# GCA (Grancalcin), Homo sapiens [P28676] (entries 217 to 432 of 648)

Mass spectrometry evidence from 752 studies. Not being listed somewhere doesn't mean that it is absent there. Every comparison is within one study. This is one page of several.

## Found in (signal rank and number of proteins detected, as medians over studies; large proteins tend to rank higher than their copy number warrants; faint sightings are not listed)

* MelJuSo cells  #2400 of 6700 (1 study)
* iPSC-derived cardiomyocyte differentiation culture  #1900 of 4400 (1 study)
* kidney organoids  #1800 of 3800 (2 studies, 1800 to 1900)
* neural progenitor cells  #2500 of 7300 (3 studies, 1000 to 3600)
* MKL-1 cells (Homo sapiens with Merkel cell polyomavirus)  #1800 of 3900 (1 study)
* epidermis  #1500 of 2400 (2 studies, 1400 to 1600)
* nasal mucosa  #1900 of 4000 (1 study)
* iPSC-derived cardiac cells  #2500 of 6800 (1 study)
* olfactory bulb  #1600 of 2700 (1 study)
* 22Rv1 cells  #2100 of 5100 (4 studies, 830 to 2600)
* breast tumor  #1800 of 3700 (6 studies, 580 to 2600)
* A431/CCKBR cells  #1800 of 3500 (1 study)
* perirhinal cortex  #2100 of 4900 (1 study)
* QBI-293 cells  #2500 of 7000 (1 study)
* RC-K8 cells  #2700 of 7800 (1 study)
* EOL-1 cells  #2300 of 5900 (1 study)
* fibroblastic foci  #1600 of 2700 (1 study)
* oral squamous cell carcinoma  #2100 of 4600 (1 study)
* entorhinal cortex  #2100 of 4800 (1 study)
* SW48 cells  #1800 of 3400 (1 study)
* anterior lens capsule  #2300 of 5500 (1 study)
* tumor-associated macrophages  #2100 of 4700 (2 studies, 990 to 3200)
* tonsil  #2200 of 5000 (1 study)
* LGG275 astrocytoma cells  #2300 of 5300 (1 study)
* iPSC-derived dopaminergic neurons  #2900 of 8800 (1 study)
* bone marrow plasma cells  #2200 of 4900 (2 studies, 1700 to 2800)
* EGI-1 cells  #2400 of 5800 (1 study)
* Panc 10.05 cells  #2300 of 5500 (1 study)
* SD-1 cells  #2400 of 5700 (1 study)
* iPS cells  #2000 of 3800 (4 studies, 1700 to 2300)
* liver  #2200 of 4900 (14 studies, middle half 1900 to 2800)
* memory T cells  #2400 of 5500 (1 study)
* cortical plate  #1600 of 2600 (1 study)
* OVCAR-3 cells  #3000 of 8700 (2 studies, 2600 to 3400)
* enteroids  #2600 of 6300 (1 study)
* LS1034 cells  #2900 of 7900 (1 study)
* brain  #2200 of 4500 (4 studies, 1300 to 3500)
* colorectal cancer organoids  #2600 of 6300 (2 studies, 2200 to 3100)
* pleura  #2400 of 5500 (1 study)
* neural stem cells  #3000 of 8400 (2 studies, 2200 to 3800)
* blood platelets  #1700 of 2600 (2 studies, 1100 to 2200)
* H1299 cells  #2800 of 7300 (3 studies, 1100 to 3500)
* visceral adipose tissue  #1600 of 2500 (1 study)
* HPAC cells  #2600 of 6100 (1 study)
* differentiated neurons  #1900 of 3200 (1 study)
* Caco-2 cells (Homo sapiens with Severe acute respiratory syndrome coronavirus 2)  #2400 of 5100 (4 studies, 2000 to 2600)
* liver endothelial cells  #3100 of 8400 (1 study)
* KG-1a cells  #2600 of 6000 (1 study)
* platelets  #1900 of 3300 (4 studies, 1400 to 2300)
* ACHN cells  #2000 of 3400 (1 study)
* colon mucosa  #2300 of 4600 (2 studies, 2200 to 2400)
* PC-3 cells  #2800 of 6600 (8 studies, middle half 2200 to 3400)
* adrenal gland  #2800 of 6900 (2 studies, 1800 to 3900)
* stem cell-derived cardiomyocyte aggregates  #2100 of 4000 (1 study)
* U2OS cells  #2800 of 6500 (14 studies, middle half 2000 to 3100)
* brain organoids (Homo sapiens with Oropouche virus)  #2500 of 5200 (1 study)
* skin-derived mast cells  #2200 of 4100 (1 study)
* TEX cells  #2800 of 6800 (1 study)
* SW480 cells  #3100 of 7900 (5 studies, 1700 to 3200)
* transplanted colon organoids  #2400 of 4700 (1 study)
* urothelial cells  #3000 of 7500 (1 study)
* placental villi  #2000 of 3200 (1 study)
* Huh7 cells  #3100 of 7900 (6 studies, 1400 to 5300)
* HepG2 cells  #3000 of 7400 (14 studies, middle half 1900 to 3200)
* HCC1937 cells  #2200 of 4100 (1 study)
* temporal cortex  #2400 of 4800 (2 studies, 2300 to 2600)
* HEK293T cells  #2800 of 6400 (23 studies, middle half 2200 to 3300)
* KBM-7 cells  #3100 of 7500 (1 study)
* parietal cortex  #2100 of 3700 (1 study)
* kidney endothelial cells  #3300 of 8500 (1 study)
* LS180 cells  #3700 of 11000 (1 study)
* intermediate monocytes  #2300 of 4100 (1 study)
* mitral valve  #1900 of 3000 (1 study)
* embryoid bodies  #2400 of 4700 (1 study)
* spleen  #2000 of 3200 (1 study)
* HEK293 Flp-In cells  #3300 of 8400 (1 study)
* ABC-1 cells  #2100 of 3300 (1 study)
* HCT116 cells  #2900 of 6300 (18 studies, middle half 2600 to 3700)
* urothelial cells (Homo sapiens with BK polyomavirus)  #3100 of 7500 (1 study)
* cortical organoids  #2500 of 4900 (4 studies, 1900 to 3200)
* OVCAR-8 cells  #2800 of 6000 (1 study)
* Capan-2 cells  #2600 of 4900 (1 study)
* granulosa cells  #2800 of 5700 (1 study)
* A549 cells  #3100 of 7400 (14 studies, middle half 2800 to 3900)
* OCI-AML2 cells  #2700 of 5200 (2 studies, 2400 to 3000)
* skin organoid epidermis  #3100 of 7100 (1 study)
* prostate cancer cells  #3400 of 8400 (2 studies, 2600 to 4200)
* LP-1 cells  #3400 of 8100 (1 study)
* testis  #2800 of 5700 (1 study)
* induced neurons  #3100 of 6700 (4 studies, 810 to 3900)
* LS174T cells  #2200 of 3500 (1 study)
* B cells  #2500 of 4400 (2 studies, 970 to 4000)
* brainstem  #2400 of 4000 (1 study)
* COR-L24 cells  #3500 of 8500 (1 study)
* myocardium  #2900 of 6000 (1 study)
* intestinal organoid monolayers (Homo sapiens with microbial community)  #3000 of 6300 (1 study)
* 2-cell embryo  #3000 of 6100 (1 study)
* SH-SY5Y cells  #3300 of 7500 (8 studies, middle half 2700 to 4700)
* CA1 region of hippocampus  #2800 of 5300 (1 study)
* epidermis of skin equivalent  #2300 of 3700 (1 study)
* glioblastoma stem cells  #2200 of 3400 (1 study)
* PEO1 cells  #3000 of 6300 (1 study)
* AsPC-1 cells  #2400 of 4000 (3 studies, 1500 to 4600)
* Jurkat cells  #3200 of 7100 (8 studies, middle half 2700 to 4100)
* kidney cortex  #2100 of 3100 (3 studies, 350 to 3400)
* HEK293 cells  #3200 of 7100 (29 studies, middle half 2400 to 3800)
* OCI-AML3 cells  #2800 of 5200 (2 studies, 2300 to 3200)
* THP-1 cells  #3000 of 6100 (9 studies, middle half 2600 to 3700)
* ML-2 cells  #3000 of 5800 (1 study)
* OE33 cells  #2900 of 5500 (1 study)
* MCF10A cells  #3600 of 8400 (2 studies, 2700 to 4400)
* HGEK-16 gingival keratinocytes (Homo sapiens with Aggregatibacter aphrophilus)  #2300 of 3300 (1 study)
* SW620 cells  #3200 of 6800 (3 studies, 2800 to 3700)
* ChiPS4 cells  #2400 of 3900 (1 study)
* ECRF24 cells  #2300 of 3300 (1 study)
* HPAF-II cells  #2800 of 4900 (1 study)
* A549-ACE2 cells  #2900 of 5400 (2 studies, 2800 to 3100)
* endometrium  #2500 of 4000 (1 study)
* HGEK-16 gingival keratinocytes (Homo sapiens with Aggregatibacter actinomycetemcomitans)  #2300 of 3300 (1 study)
* Ishikawa cells  #2500 of 3900 (1 study)
* cerebellum  #2500 of 3800 (2 studies, 2400 to 2600)
* mammary epithelial and breast cancer cell lines  #2600 of 4300 (1 study)
* patient-derived glioblastoma cells  #2600 of 4100 (1 study)
* SW1990 cells  #3400 of 7000 (1 study)
* CD4+ T cells  #3600 of 7700 (2 studies, 2200 to 4900)
* femoral artery  #2400 of 3600 (1 study)
* MIA PaCa-2 cells  #3800 of 8600 (1 study)
* H9 embryonic stem cells  #2800 of 4600 (1 study)
* EA.hy926 cells  #3600 of 7900 (2 studies, 3200 to 4100)
* KM12 cells  #3400 of 6700 (1 study)
* A549-ACE2 cells (Homo sapiens with Severe acute respiratory syndrome coronavirus 2)  #3000 of 5400 (2 studies, 2800 to 3200)
* OECM-1 cells  #3400 of 6700 (1 study)
* hESC-derived organoids  #3500 of 7200 (1 study)
* A431 cells  #3700 of 8000 (2 studies, 3000 to 4400)
* WM239A cells  #3500 of 7200 (1 study)
* premotor cortex  #2500 of 3700 (1 study)
* cardiac organoids  #3000 of 5100 (2 studies, 2500 to 3400)
* umbilical vein endothelial cells  #3200 of 5900 (3 studies, 2600 to 4400)
* MDA-MB-231 cells  #3200 of 5700 (12 studies, middle half 2600 to 3400)
* low-grade serous ovarian carcinoma cell lines  #3100 of 5500 (1 study)
* iPSC-derived astrocytes (Homo sapiens with JC polyomavirus)  #3600 of 7600 (1 study)
* A549-ACE2 cells (Homo sapiens with Severe acute respiratory syndrome-related coronavirus)  #3200 of 5700 (1 study)
* NCI-H1975 cells  #3100 of 5500 (2 studies, 1800 to 4400)
* brain endothelial cells  #3900 of 8500 (1 study)
* ARPE-19 cells  #3900 of 8300 (1 study)
* U251 cells  #3500 of 6600 (2 studies, 3300 to 3600)
* THP-1 cells (Homo sapiens with Semliki Forest virus)  #3000 of 4900 (1 study)
* HUVEC-CS cells  #3300 of 5900 (1 study)
* PL-21 cells  #3200 of 5700 (1 study)
* K029A cells  #3500 of 6600 (1 study)
* NALM-6 cells  #3900 of 8100 (1 study)
* SKOV3-IP1 cells  #3400 of 6300 (1 study)
* iPSC-derived neurons  #3200 of 5600 (4 studies, 1900 to 4300)
* intestinal epithelial cell monolayers  #3200 of 5500 (1 study)
* occipital cortex  #2700 of 3800 (1 study)
* AMO-1 cells  #3100 of 5300 (1 study)
* SK-OV-3 cells  #2700 of 3900 (1 study)
* hippocampus  #2800 of 4200 (3 studies, 2200 to 2900)
* lentoid bodies  #4100 of 8700 (1 study)
* Ewing sarcoma xenograft tumors (Homo sapiens with Mus musculus)  #3300 of 5600 (1 study)
* A1847 cells  #2900 of 4400 (1 study)
* WaGa cells (Homo sapiens with Merkel cell polyomavirus)  #2800 of 4200 (1 study)
* lymphoma cell lines  #4200 of 9100 (1 study)
* UT-7 cells  #3400 of 5900 (1 study)
* PSN1 cells  #4200 of 8900 (1 study)
* THP-1 macrophages  #3300 of 5500 (4 studies, 2700 to 4800)
* IMR-90 cells  #3800 of 7500 (1 study)
* CD8+ CAR-T cells  #3600 of 6400 (1 study)
* A549 cells (Homo sapiens with Influenza A virus)  #3700 of 7100 (4 studies, 3100 to 5900)
* SNU-C5 cells (Homo sapiens with Escherichia coli)  #4300 of 9100 (1 study)
* lung endothelial cells  #4100 of 8500 (1 study)
* SNU-C5 cells  #4000 of 8000 (1 study)
* Flp-In 293 cells  #3900 of 7700 (1 study)
* gastric cancer cell lines  #3900 of 7500 (1 study)
* high-grade glioma  #3100 of 4600 (1 study)
* RS4;11 cells  #3500 of 5800 (1 study)
* kidney tubular epithelial cells  #4400 of 9200 (1 study)
* OVSAHO cells  #3200 of 5000 (1 study)
* NIH:OVCAR-3 cells  #3200 of 4900 (1 study)
* heart  #3000 of 4400 (1 study)
* T-REx-293 cells  #3900 of 7100 (2 studies, 2400 to 5400)
* metastatic pancreatic ductal adenocarcinoma tumor  #3900 of 7000 (1 study)
* synovial membrane  #3900 of 7000 (1 study)
* foreskin fibroblasts  #4500 of 9000 (1 study)
* U-937 cells  #3600 of 5800 (3 studies, 2600 to 4000)
* luminal progenitor cells  #3600 of 5800 (1 study)
* cancer cell lines  #3900 of 6600 (1 study)
* pericytes (Homo sapiens with Severe acute respiratory syndrome coronavirus 2)  #3900 of 6500 (1 study)
* NCI-H292 cells  #3700 of 6000 (1 study)
* Mono-Mac-6 cells  #3700 of 6000 (1 study)
* HEL92.1.7 cells  #3700 of 5800 (1 study)
* left ventricle  #3700 of 5800 (2 studies, 2800 to 4600)
* induced hepatocytes  #3700 of 5900 (1 study)
* kidney tubulointerstitium  #4000 of 6800 (1 study)
* TT cells  #4400 of 8100 (1 study)
* 293T cells  #4200 of 7600 (1 study)
* 293T cells (Homo sapiens with Severe acute respiratory syndrome coronavirus 2)  #4300 of 7600 (1 study)
* A375 cells  #4500 of 8600 (2 studies, 4400 to 4600)
* cholangiocytes  #4200 of 7500 (1 study)
* HCCLM3 cells  #3700 of 5800 (1 study)
* GAMG cells  #4100 of 7000 (2 studies, 3800 to 4400)
* SK-MEL-2 cells  #4000 of 6600 (1 study)
* NCI-H1568 cells  #4200 of 7200 (1 study)
* placenta barrier model  #4200 of 7000 (1 study)
* blood outgrowth endothelial cells  #4500 of 8300 (1 study)
* iPSC-derived endothelial cells  #4100 of 6700 (1 study)
* interventricular septum  #3700 of 5400 (1 study)
* tumor  #4000 of 6200 (1 study)
* hTERT RPE-1 cells  #4400 of 7800 (2 studies, 4200 to 4600)
* pericytes (Homo sapiens with Human immunodeficiency virus 1 with Severe acute respiratory syndrome coronavirus 2)  #4100 of 6500 (1 study)
* DAOY cells  #4200 of 7000 (1 study)
* colon cancer cells  #4000 of 6100 (1 study)
* LNCaP AI cells  #4200 of 6700 (1 study)
* KG-1 cells  #3900 of 6000 (1 study)
* VCaP cells  #4300 of 7100 (1 study)
* SUM159PT cells  #3800 of 5600 (1 study)